## BT_0356 (Aldose 1-epimerase (EC 5.1.3.3)), Bacteroides thetaiotaomicron

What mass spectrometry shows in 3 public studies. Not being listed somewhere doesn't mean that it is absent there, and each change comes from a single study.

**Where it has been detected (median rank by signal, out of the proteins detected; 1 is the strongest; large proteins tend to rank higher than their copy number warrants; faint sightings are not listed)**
cultured cells [no. 1400 of 2200 (1 study)]

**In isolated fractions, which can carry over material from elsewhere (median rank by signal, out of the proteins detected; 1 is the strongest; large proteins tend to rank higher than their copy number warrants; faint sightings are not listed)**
cultured cells, membranes [no. 840 of 3200 (1 study)]

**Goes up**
Bacteroides thetaiotaomicron VPI-5482 cultures in minimal medium; egg-white protein vs glucose as sole carbon source: 6.2× (n=3)
Bacteroides thetaiotaomicron VPI-5482 cultures in minimal medium; mucin vs glucose as sole carbon source: 6.5× (n=3)
Bacteroides thetaiotaomicron VPI-5482 cultures in minimal medium; soy protein vs glucose as sole carbon source: 11× (n=3)
Bacteroides thetaiotaomicron VPI-5482 cultures in minimal medium; egg-white protein vs yeast protein as sole carbon source: 2.3× (n=4)

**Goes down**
whole cells of Bacteroides thetaiotaomicron VPI-5482; BT1221 (G6PDH) deletion vs wild type: 1.8× (n=6)